## Saccharomyces cerevisiae POA1, ADP-ribose 1''-phosphate phosphatase

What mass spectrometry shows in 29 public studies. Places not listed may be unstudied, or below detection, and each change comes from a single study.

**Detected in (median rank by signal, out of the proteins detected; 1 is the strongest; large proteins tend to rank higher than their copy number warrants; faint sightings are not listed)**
  cultured cells [#2000 of 3600 (26 studies, middle half 1500 to 2400)]

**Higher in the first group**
  Saccharomyces cerevisiae cells; 42 °C for 60 min vs 25 °C, Hsf1-depleted Msn2/4-deleted cells: quantified only in Mutant pellet 42C (n=3)
  clarified lysate of Saccharomyces cerevisiae BY4742 cells from log-phase culture; desiccated and rehydrated soluble fraction vs total lysate: 1.5-fold (n=3)
  whole-cell homogenate of Saccharomyces cerevisiae (strain SSY122) cells grown in SCD medium; 2 ug/ml tunicamycin (3 h) vs untreated: 1.7-fold (n=3)

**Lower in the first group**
  Saccharomyces cerevisiae chemostat cultures at dilution rate 0.2 per hour; nitrogen limitation (C/N 50) vs carbon limitation: 1.4-fold (n=2)

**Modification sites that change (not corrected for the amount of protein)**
  S59 phosphorylation (P38218): Saccharomyces cerevisiae cells grown in synthetic dextrose complete medium; rim15 deletion vs wild type, both treated with rapamycin for 1 h: 4.2-fold higher (n=3)
  S59 phosphorylation (P38218): Saccharomyces cerevisiae cells grown in synthetic dextrose complete medium; rapamycin for 1 h vs untreated, in npr1 deletion cells: 3-fold higher (n=3)
  S59 phosphorylation (P38218): Saccharomyces cerevisiae wild-type cells grown in synthetic dextrose complete medium; nitrogen starvation vs exponential growth, wild type: 2-fold higher (n=6)